**5567329 (Fatty acid-binding protein, muscle) in Aedes aegypti**

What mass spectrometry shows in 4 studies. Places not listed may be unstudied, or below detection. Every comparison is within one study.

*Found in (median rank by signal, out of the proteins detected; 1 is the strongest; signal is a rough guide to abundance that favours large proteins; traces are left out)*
* adult female  rank 89 of 450 (1 study)
* embryo (Aedes aegypti with Wolbachia pipientis)  rank 150 of 1000 (1 study)
* Aag-2 cells  rank 190 of 1400 (1 study)
* testis (Aedes aegypti with Wolbachia pipientis)  rank 290 of 2400 (1 study)
* Aag-2 cells (Aedes aegypti with Chikungunya virus)  rank 250 of 1300 (1 study)
* midgut  rank 1100 of 2900 (1 study)